# Rattus norvegicus Kcnip4, Kv channel-interacting protein 4

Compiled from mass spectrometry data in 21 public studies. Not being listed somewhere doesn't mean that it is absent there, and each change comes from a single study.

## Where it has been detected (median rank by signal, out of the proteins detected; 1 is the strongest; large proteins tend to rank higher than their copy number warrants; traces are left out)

cerebellum molecular layer  rank 1400 of 5100 (1 study)
lateral septum  rank 1600 of 3800 (1 study)
brain  rank 1700 of 3900 (3 studies, 1500 to 1800)
frontal cortex  rank 2100 of 5800 (2 studies, 1300 to 3000)
neurointermediate lobe of pituitary  rank 2400 of 7400 (2 studies, 2400 to 2500)
cerebellar white matter  rank 2200 of 4900 (1 study)
hippocampus  rank 2200 of 4600 (6 studies, 1600 to 2800)
spinal cord  rank 2400 of 4900 (3 studies, 1700 to 3300)
neocortex  rank 2200 of 3300 (1 study)
cerebral cortex  rank 2500 of 3900 (1 study)
medial prefrontal cortex  rank 3100 of 4500 (1 study)
medial amygdala  rank 3100 of 4500 (1 study)
nucleus accumbens  rank 3900 of 5900 (2 studies, 2900 to 4900)